Brassica oleracea A0A0D3CH47 (Proteasome subunit beta)

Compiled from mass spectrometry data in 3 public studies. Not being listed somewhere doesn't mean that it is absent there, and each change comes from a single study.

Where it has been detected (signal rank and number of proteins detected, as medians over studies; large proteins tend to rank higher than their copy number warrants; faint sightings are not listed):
fermented cabbage (microbial community with Brassica oleracea) | rank 270 of 1000 (1 study)
leaf | rank 3600 of 5200 (1 study)

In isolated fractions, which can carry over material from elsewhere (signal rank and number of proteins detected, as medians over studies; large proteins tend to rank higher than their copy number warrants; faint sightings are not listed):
apoplast, extracellular vesicles | rank 130 of 890 (1 study)